SCO1210 – Transcriptional regulatory protein, Streptomyces coelicolor

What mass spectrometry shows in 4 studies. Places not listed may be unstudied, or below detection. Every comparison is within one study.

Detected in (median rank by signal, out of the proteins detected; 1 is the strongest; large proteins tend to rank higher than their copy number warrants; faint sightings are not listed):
- cultured cells: rank 1000 of 1800 (3 studies, 920 to 1400)

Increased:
- Streptomyces coelicolor colonies grown on SFM agar | strain 2H1A vs wild type | 1.6-fold (n=3)
- Streptomyces coelicolor colonies grown on SFM agar | strain 2H1I vs wild type | 1.7-fold (n=3)
- Streptomyces coelicolor colonies grown on SFM agar | strain 9H1A vs wild type | 1.8-fold (n=3)
- Streptomyces coelicolor colonies grown on SFM agar | strain 9H1B vs wild type | 1.6-fold (n=3)